**Arabidopsis thaliana SNL3, Paired amphipathic helix protein Sin3-like 3**

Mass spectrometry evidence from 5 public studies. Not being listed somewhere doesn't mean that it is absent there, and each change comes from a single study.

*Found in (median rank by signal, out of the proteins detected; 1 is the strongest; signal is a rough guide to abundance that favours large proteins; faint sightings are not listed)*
- whole plant | no. 4100 of 10000 (1 study)
- seed | no. 5000 of 7800 (1 study)

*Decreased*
- imbibed (48 h) vs after-ripened seeds, monosomal fraction [seeds of Arabidopsis thaliana accession Cvi-0]: 2.5x (n=3)
- Cvi-0 vs Col-0, imbibed seeds, monosomal fraction [seeds of Arabidopsis thaliana accession Cvi-0 vs seeds of Arabidopsis thaliana accession Col-0]: 3.5x (n=3)

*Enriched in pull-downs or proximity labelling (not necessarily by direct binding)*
- histone H2B-TurboID pull-down vs nuclear TurboID-YFP control [biotin-labelled streptavidin pull-downs from transgenic Arabidopsis thaliana seedlings expressing nuclear TurboID-YFP]: 3.3x (n=3)
- CHR4 pull-down vs YFP alone [GFP-trap pull-downs from nuclei of Arabidopsis thaliana shoot tissue]: 6.4x (n=3)